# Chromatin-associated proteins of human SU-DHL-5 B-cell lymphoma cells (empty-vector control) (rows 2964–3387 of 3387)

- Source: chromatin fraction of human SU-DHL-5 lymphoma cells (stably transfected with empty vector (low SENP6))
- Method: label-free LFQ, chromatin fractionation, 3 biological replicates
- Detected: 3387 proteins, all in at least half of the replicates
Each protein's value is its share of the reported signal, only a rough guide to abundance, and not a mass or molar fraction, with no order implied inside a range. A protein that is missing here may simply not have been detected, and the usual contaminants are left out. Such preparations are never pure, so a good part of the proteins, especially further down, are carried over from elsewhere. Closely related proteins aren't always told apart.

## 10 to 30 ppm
gene	protein id	known location
ABHD10	Q9NUJ1	mitochondrion
ABI3	Q9P2A4	cytoplasm
ACAA1	P09110	peroxisome
ACACA	Q13085	cytoplasm and cytosol
ACBD6	Q9BR61	cytoplasm and nucleus
ACSL5	Q9ULC5	mitochondrion and endoplasmic reticulum
ACTR5	Q9H9F9	nucleus and cytoplasm
ACTR6	Q9GZN1	cytoplasm and cytoskeleton
ADPGK	Q9BRR6	secreted
AFTPH	Q6ULP2	cytoplasm and perinuclear region
AGL	P35573	cytoplasm
AGO2	Q9UKV8	cytoplasm and p-body
ALDH1B1	P30837	mitochondrion
ALKBH2	Q6NS38	nucleus and nucleolus
AMZ2	Q86W34	
ANAPC4	Q9UJX5	nucleus
ANXA4	P09525	zymogen granule membrane
AP2A2	O94973	cell membrane and membrane
AP2S1	P53680	cell membrane and membrane
APBB1IP	Q7Z5R6	cell membrane and cell projection
APOBEC3C	Q9NRW3	nucleus and cytoplasm
ARAF/RAF1/BRAF	P10398	
ARAP1	Q96P48	cytoplasm and Golgi
ARFGAP1	Q8N6T3	cytoplasm and Golgi
ARFGEF1/ARFGEF2	Q9Y6D6	cytoplasm and perinuclear region
ARHGAP17	Q68EM7	membrane and cytoplasm
ARHGAP30	Q7Z6I6	cytoplasmic vesicle
ARHGAP4	P98171	cytoplasm
ARPC1A	Q92747	cytoplasm and cytoskeleton
ARPP19	P56211	cytoplasm
ATAD1	Q8NBU5	mitochondrion and peroxisome
ATAD2B	Q9ULI0	nucleus
ATE1	O95260	nucleus and cytoplasm
ATP2B1	P20020	cell membrane and basolateral cell membrane
ATP6V1D	Q9Y5K8	membrane and cytoplasmic vesicle
ATP6V1H	Q9UI12	cytoplasmic vesicle and clathrin-coated vesicle membrane
ATRIP	Q8WXE1	nucleus
BAG4	O95429	cytoplasm
BARD1	Q99728	nucleus
BCAT2	O15382	mitochondrion
BCL11A	Q9H165	cytoplasm and nucleus
BCL3	P20749	nucleus and cytoplasm
BCOR	Q6W2J9	nucleus
BCS1L	Q9Y276	mitochondrion
BRD8	Q9H0E9	nucleus
BRMS1L	Q5PSV4	nucleus
C12orf57	Q99622	cytoplasm
C15orf40	Q8WUR7	
C1orf52	Q8N6N3	
C5orf24	Q7Z6I8	
CABIN1	Q9Y6J0	nucleus
CASP2	P42575	
CASP6	P55212	cytoplasm and nucleus
CASP8	Q14790	cytoplasm and nucleus
CCDC127	Q96BQ5	
CCDC71L	Q8N9Z2	
CCDC97	Q96F63	nucleus
CCNA2	P20248	nucleus and cytoplasm
CCP110	O43303	cytoplasm and cytoskeleton
CDC123	O75794	cytoplasm
CDK5	Q00535	cytoplasm and nucleus
CDK5RAP3	Q96JB5	endoplasmic reticulum and cytoplasm
CDKN2AIPNL	Q96HQ2	
CENPK	Q9BS16	nucleus and chromosome
CENPM	Q9NSP4	nucleus and cytoplasm
CENPP	Q6IPU0	nucleus and chromosome
CENPS	Q8N2Z9	nucleus and chromosome
CGAS	Q8N884	nucleus and chromosome
CHAC2	Q8WUX2	cytoplasm and cytosol
CHD2	O14647	nucleus
CHEK1	O14757	nucleus and chromosome
CIC	Q96RK0	nucleus
CKS1B	P61024	
CLK2	P49760	nucleus
CLPTM1	O96005	membrane
CNOT2	Q9NZN8	cytoplasm and nucleus
CNOT7	Q9UIV1	nucleus and cytoplasm
COBLL1	Q53SF7	
CPT1A	P50416	mitochondrion
CRCP	O75575	nucleus and cell membrane
CRK	P46108	cytoplasm and cell membrane
CWC25	Q9NXE8	nucleus
CXXC1	Q9P0U4	nucleus
CYB5R1	Q9UHQ9	membrane
CYBA	P13498	cell membrane
DAD1	P61803	endoplasmic reticulum
DCAF12	Q5T6F0	cytoplasm and cytoskeleton
DCAF16	Q9NXF7	nucleus
DCP1A	Q9NPI6	cytoplasm and p-body
DEF6	Q9H4E7	cytoplasm and cell membrane
DHX30	Q7L2E3	cytoplasm and mitochondrion
DHX35	Q9H5Z1	
DNAAF10	Q96MX6	dynein axonemal particle
DNAJC13	O75165	early endosome and early endosome membrane
DNAJC2	Q99543	nucleus and cytoplasm
DRG2	P55039	nucleus and cytoplasm
DSCC1	Q9BVC3	nucleus
DTD1	Q8TEA8	nucleus and cytoplasm
DUS2	Q9NX74	cytoplasm and endoplasmic reticulum
DYRK1A	Q13627	nucleus
ECT2	Q9H8V3	nucleus and cytoplasm
EEPD1	Q7L9B9	
EFL1	Q7Z2Z2	
EIF2B3	Q9NR50	cytoplasm and cytosol
EIF2D	P41214	cytoplasm
ELF2	Q15723	nucleus
ELP2	Q6IA86	cytoplasm and nucleus
ELP4	Q96EB1	cytoplasm and nucleus
ELP5	Q8TE02	nucleus and cytoplasm
EMC4	Q5J8M3	endoplasmic reticulum
EMSY	Q7Z589	nucleus
EPN1/EPN3	Q9Y6I3	cytoplasm and cell membrane
EPS15L1	Q9UBC2	cell membrane and nucleus
ESCO1	Q5FWF5	nucleus and chromosome
ESS2	Q96DF8	nucleus
EXOC1	Q9NV70	midbody and midbody ring
EXOC4	Q96A65	midbody and midbody ring
FAM114A2	Q9NRY5	
FLAD1	Q8NFF5	mitochondrion and cytoplasm
FLII	Q13045	nucleus and cytoplasm
FNTA	P49354	
FOXK2	Q01167	nucleus and cytoplasm
GAK	O14976	cytoplasm and perinuclear region
GALK2	Q01415	
GALNT1	Q10472	Golgi and secreted
GALNT7	Q86SF2	Golgi
GAPVD1	Q14C86	membrane and endosome
GCFC2	P16383	nucleus and nucleoplasm
GIGYF2	Q6Y7W6	
GINS2	Q9Y248	nucleus and chromosome
GLG1	Q92896	Golgi and cytoplasm
GMIP	Q9P107	
GOLGA5	Q8TBA6	Golgi
GOLIM4	O00461	Golgi and endosome membrane
GOLPH3L	Q9H4A5	Golgi
GPATCH1	Q9BRR8	
GRIPAP1	Q4V328	early endosome membrane and recycling endosome membrane
GRK2	P25098	cytoplasm and cell membrane
GSDMD	P57764	cytoplasm and cytosol
GSTZ1	O43708	cytoplasm
GUK1	Q16774	photoreceptor inner segment and cytoplasm
HACL1	Q9UJ83	peroxisome
HASPIN	Q8TF76	nucleus and chromosome
HAUS8	Q9BT25	cytoplasm and cytoskeleton
HBS1L	Q9Y450	cytoplasm
HDHD2	Q9H0R4	
HEATR5B	Q9P2D3	cytoplasm and perinuclear region
HERC4	Q5GLZ8	cytoplasm and cytosol
HGS	O14964	cytoplasm and early endosome membrane
HIBADH	P31937	mitochondrion
HIRA	P54198	nucleus and pml body
HLA-E	P13747	cell membrane and Golgi
HMBS	P08397	cytoplasm and cytosol
HMMR	O75330	cell surface and cytoplasm
HOOK3	Q86VS8	cytoplasm and cytoskeleton
HSDL1	Q3SXM5	mitochondrion
HTT	P42858	cytoplasm and nucleus
IDH2	P48735	mitochondrion
IFT27	Q9BW83	cell projection and cilium
INO80	Q9ULG1	cytoplasm and nucleus
IRF2BPL	Q9H1B7	nucleus
IRGQ	Q8WZA9	lysosome and cytoplasmic vesicle
ITGAL	P20701	cell membrane
ITSN2	Q9NZM3	cytoplasm
KANSL2	Q9H9L4	nucleus and mitochondrion
KAT2A	Q92830	nucleus and chromosome
KAT6B	Q8WYB5	nucleus
KBTBD8	Q8NFY9	cytoplasm and cytoskeleton
KDM6B	O15054	nucleus
KGD4	P82909	mitochondrion
KIF11	P52732	cytoplasm and cytoskeleton
KIF20B	Q96Q89	nucleus and cytoplasm
KIF23	Q02241	nucleus and cytoplasm
KMT2D	O14686	nucleus
KNTC1	P50748	cytoplasm and nucleus
L3MBTL2	Q969R5	nucleus
LENG9	Q96B70	
LIG4	P49917	nucleus
LIMK1	P53667	cytoplasm and nucleus
LIN54	Q6MZP7	nucleus
LIN7C	Q9NUP9	cell membrane and basolateral cell membrane
LIX1L	Q8IVB5	
LNPK	Q9C0E8	endoplasmic reticulum
LPCAT1	Q8NF37	endoplasmic reticulum and Golgi
LRCH1	Q9Y2L9	cytoplasm
LRRC41	Q15345	
LZIC	Q8WZA0	
MAFG/MAFK	O15525	nucleus
MAGED2	Q9UNF1	
MAN1A2	O60476	Golgi
MAP4K4	O95819	cytoplasm
MAPK10/MAPK8	P53779	cytoplasm and membrane
MED11	Q9P086	nucleus
MED19	A0JLT2	nucleus
MED21	Q13503	nucleus
MFSD10	Q14728	nucleus and cell membrane
MGAT2	Q10469	Golgi
MIA3	Q5JRA6	endoplasmic reticulum
MICAL3	Q7RTP6	cytoplasm and cell cortex
MIOS	Q9NXC5	lysosome
MRPS27	Q92552	cytoplasm and mitochondrion
MRPS34	P82930	mitochondrion
MRPS35	P82673	mitochondrion
MRPS9	P82933	mitochondrion
MSANTD7	A0A1W2PQ72	
MSL2	Q9HCI7	nucleus and chromosome
N4BP1	O75113	cytoplasm and cytosol
NAA40	Q86UY6	cytoplasm and nucleus
NABP2	Q9BQ15	nucleus
NACC1	Q96RE7	nucleus and cytoplasm
NARF	Q9UHQ1	nucleus
NBAS	A2RRP1	cytoplasm and endoplasmic reticulum
NCAPG2	Q86XI2	nucleus
NCOA6	Q14686	nucleus
NDE1	Q9NXR1	cytoplasm and cytoskeleton
NDUFB10	O96000	mitochondrion
NDUFB4	O95168	mitochondrion
NFATC1	O95644	cytoplasm and nucleus
NHEJ1	Q9H9Q4	nucleus and chromosome
NHLRC2	Q8NBF2	cytoplasm and cytosol
NIT1	Q86X76	mitochondrion and cytoplasm
NKX2-1/NKX2-4	P43699	nucleus
NMRAL1	Q9HBL8	cytoplasm and perinuclear region
NOPCHAP1	Q8N5I9	nucleus
NRBP1	Q9UHY1	cytoplasm and cell cortex
NRDE2	Q9H7Z3	nucleus and nucleolus
NT5C2	P49902	cytoplasm and cytosol
NT5DC1	Q5TFE4	
NUDT5	Q9UKK9	nucleus
NUDT9	Q9BW91	mitochondrion
ORC6	Q9Y5N6	nucleus
OSBPL9	Q96SU4	late endosome membrane and Golgi
PARG	Q86W56	nucleus and cytoplasm
PARP14	Q460N5	nucleus and cytoplasm
PARVB	Q9HBI1	cell junction and focal adhesion
PBX2	P40425	nucleus
PCGF6	Q9BYE7	nucleus
PCK2	Q16822	mitochondrion
PCYOX1	Q9UHG3	lysosome
PDCL3	Q9H2J4	cytoplasm and perinuclear region
PDHX	O00330	mitochondrion
PDLIM5	Q96HC4	postsynaptic density and presynapse
PGP	A6NDG6	
PHF23	Q9BUL5	nucleus and cytoplasm
PLCG1	P19174	cell projection and lamellipodium
PLOD1	Q02809	rough endoplasmic reticulum membrane
PMS1	P54277	nucleus
PNPO	Q9NVS9	
POGK	Q9P215	nucleus
POLDIP2	Q9Y2S7	mitochondrion and nucleus
POLE2	P56282	nucleus
POLL	Q9UGP5	nucleus and chromosome
POLR1D	P0DPB6	nucleus and nucleolus
POP4	O95707	nucleus and nucleolus
PPAT	Q06203	
PPCS	Q9HAB8	
PPM1F	P49593	
PPP4R3B	Q5MIZ7	cytoplasm and cytoskeleton
PRKACB/PRKACA	P22694	cytoplasm and cell membrane
PRKAG1	P54619	
PRKCA	P17252	cytoplasm and cell membrane
PRPS2	P11908	
PRR12	Q9ULL5	nucleus and postsynaptic density
PTK2B	Q14289	cytoplasm and perinuclear region
PURB	Q96QR8	nucleus
PUS7L	Q9H0K6	
PYGB	P11216	
QDPR	P09417	
RAB11FIP1	Q6WKZ4	recycling endosome and cytoplasmic vesicle
RAD9A	Q99638	nucleus
RALGPS2	Q86X27	cytoplasm and cell membrane
RANBP9	Q96S59	cytoplasm and nucleus
RAPGEF6	Q8TEU7	cytoplasm and cell membrane
RBM15B	Q8NDT2	nucleus and nucleoplasm
RCN2	Q14257	endoplasmic reticulum
RGPD2/RGPD1	P0DJD1	
RNF138	Q8WVD3	chromosome
RNF168	Q8IYW5	nucleus
RNF213	Q63HN8	cytoplasm and cytosol
RPS6KA4	O75676	nucleus
RPS6KB2	Q9UBS0	cytoplasm and nucleus
RRP36	Q96EU6	nucleus and nucleolus
SDCBP	O00560	cell junction and focal adhesion
SEC16A	O15027	endoplasmic reticulum and Golgi
SEC24A	O95486	cytoplasmic vesicle and copii-coated vesicle membrane
SEL1L3	Q68CR1	membrane
SENP7	Q9BQF6	cytoplasm
SEPHS2	Q99611	
SETD3	Q86TU7	cytoplasm and nucleus
SETX	Q7Z333	nucleus and nucleoplasm
SGF29	Q96ES7	nucleus
SGPL1	O95470	endoplasmic reticulum
SHPK	Q9UHJ6	cytoplasm
SIRT5	Q9NXA8	mitochondrion and cytoplasm
SKIC3	Q6PGP7	cytoplasm and nucleus
SLC1A5	Q15758	cell membrane and melanosome
SLC25A11	Q02978	mitochondrion
SLC25A22	Q9H936	mitochondrion
SNAP29	O95721	cytoplasm and Golgi
SNAPC4	Q5SXM2	nucleus
SNX27	Q96L92	early endosome membrane and cytoplasm
SNX29P2	Q8IUI4	
SOAT1	P35610	endoplasmic reticulum
SP110	Q9HB58	nucleus
SP2	Q02086	nucleus
SPAG9	O60271	cytoplasm and perinuclear region
SRP54	P61011	nucleus and cytoplasm
SRSF8	Q9BRL6	nucleus
STAU1	O95793	cytoplasm and rough endoplasmic reticulum
STAU2	Q9NUL3	cytoplasm and nucleus
STK39	Q9UEW8	cytoplasm and nucleus
STX18	Q9P2W9	endoplasmic reticulum and Golgi
STX4	Q12846	cell membrane and cell projection
STX8	Q9UNK0	membrane
STXBP3	O00186	cytoplasm and cytosol
SUN1	O94901	nucleus
SUPT7L	O94864	nucleus
SUV39H1	O43463	nucleus and nucleoplasm
SUV39H2	Q9H5I1	nucleus and chromosome
SYNGR2	O43760	cytoplasmic vesicle membrane and cytoplasmic vesicle
TAB1	Q15750	cytoplasm and cytosol
TAF1/TAF1L	P21675	nucleus
TAF12	Q16514	nucleus
TAF2	Q6P1X5	nucleus
TAF5L	O75529	nucleus
TAF7	Q15545	nucleus
TAP2	Q03519	endoplasmic reticulum
TBC1D4	O60343	cytoplasm
TBC1D5	Q92609	endosome membrane and cytoplasmic vesicle
TBC1D9B	Q66K14	membrane
TBK1	Q9UHD2	cytoplasm
TCF25	Q9BQ70	nucleus and cytoplasm
TDP2	O95551	nucleus and pml body
TELO2	Q9Y4R8	cytoplasm and membrane
TENT4B	Q8NDF8	nucleus and nucleolus
TERF1	P54274	nucleus and cytoplasm
TFEB	P19484	nucleus and cytoplasm
TIMM21	Q9BVV7	mitochondrion
TIMM23/TIMM23B	O14925	mitochondrion
TIPIN	Q9BVW5	cytoplasm and nucleus
TMEM165	Q9HC07	Golgi
TMX2	Q9Y320	endoplasmic reticulum and mitochondrion
TMX3	Q96JJ7	endoplasmic reticulum
TONSL	Q96HA7	nucleus and chromosome
TPMT	P51580	cytoplasm
TRANK1	O15050	
TRERF1	Q96PN7	nucleus
TRIM27	P14373	nucleus and cytoplasm
TRIP11	Q15643	Golgi and cytoplasm
TRNAU1AP	Q9NX07	nucleus and cytoplasm
TSEN54	Q7Z6J9	nucleus and nucleolus
TSG101	Q99816	cytoplasm and early endosome membrane
TTC27	Q6P3X3	
UBAP2	Q5T6F2	nucleus and chromosome
UBE4B	O95155	cytoplasm and nucleus
UNG	P13051	mitochondrion and nucleus
UPF2	Q9HAU5	cytoplasm and perinuclear region
UQCRQ	O14949	mitochondrion
USP47	Q96K76	cytoplasm
VCL	P18206	cell membrane and cell junction
VPS18	Q9P253	late endosome membrane and lysosome
VPS25	Q9BRG1	cytoplasm and endosome membrane
VPS28	Q9UK41	cell membrane and late endosome membrane
VPS33B	Q9H267	late endosome membrane and lysosome
VPS36	Q86VN1	cytoplasm and endosome
VPS51	Q9UID3	Golgi and recycling endosome
WASH6P/WASH3P/WASH2P/…	Q9NQA3	early endosome membrane and recycling endosome membrane
YEATS2	Q9ULM3	nucleus
YPEL5	P62699	nucleus and cytoplasm
YTHDC2	Q9H6S0	cytoplasm and perinuclear region
ZC3H15	Q8WU90	cytoplasm and nucleus
ZNF217	O75362	nucleus
ZNF320/ZNF845	A2RRD8	nucleus
ZNF451	Q9Y4E5	nucleus and pml body
ZNF574	Q6ZN55	nucleus
ZNF592	Q92610	nucleus
ZNF593	O00488	nucleus and nucleolus
ZNF644	Q9H582	nucleus
ZNF652	Q9Y2D9	nucleus
ZNF800	Q2TB10	nucleus
ZNG1A/ZNG1B/ZNG1E/…	Q9BRT8	nucleus
ZWINT	O95229	nucleus and chromosome
ZZZ3	Q8IYH5	nucleus

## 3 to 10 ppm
gene	protein id	known location
ANGEL2	Q5VTE6	
ARFIP2	P53365	Golgi
ARHGAP11A	Q6P4F7	nucleus
BRD1	O95696	nucleus and chromosome
CIP2A	Q8TCG1	cytoplasm and chromosome
DHX34	Q14147	
DSP	P15924	cell junction and desmosome
DYM	Q7RTS9	cytoplasm and Golgi
EHD3	Q9NZN3	recycling endosome membrane and cell membrane
EPC1	Q9H2F5	nucleus and cytoplasm
ERBIN	Q96RT1	cell junction and hemidesmosome
ERLIN1	O75477	endoplasmic reticulum
FMR1	Q06787	cytoplasm and cytoplasmic ribonucleoprotein granule
GMEB2	Q9UKD1	nucleus and cytoplasm
GOLPH3	Q9H4A6	Golgi and mitochondrion
HELZ	P42694	nucleus
HS2ST1	Q7LGA3	Golgi
IFRD2	Q12894	
LARS2	Q15031	mitochondrion
LMCD1	Q9NZU5	cytoplasm and nucleus
MAP2K7	O14733	nucleus and cytoplasm
MAP7D3	Q8IWC1	cytoplasm and cytoskeleton
MUTYH	Q9UIF7	nucleus and mitochondrion
OCIAD2	Q56VL3	endosome and mitochondrion
PALD1	Q9ULE6	cytoplasm and cytosol
POLH	Q9Y253	nucleus
RABGGTB	P53611	
RAD54L2	Q9Y4B4	nucleus
RASAL1	O95294	
RMDN1	Q96DB5	cytoplasm and cytoskeleton
SEC24D	O94855	cytoplasmic vesicle and copii-coated vesicle membrane
SIN3B	O75182	nucleus
SRF	P11831	nucleus
SUPT20H	Q8NEM7	nucleus
TBL1X/TBL1Y	O60907	nucleus
TOM1	O60784	cytoplasm and endosome membrane
WDR11	Q9BZH6	cytoplasm and cytoskeleton
WIPI2	Q9Y4P8	preautophagosomal structure membrane
YRDC	Q86U90	cytoplasm and mitochondrion
ZBTB38	Q8NAP3	nucleus and chromosome
ZEB1	P37275	nucleus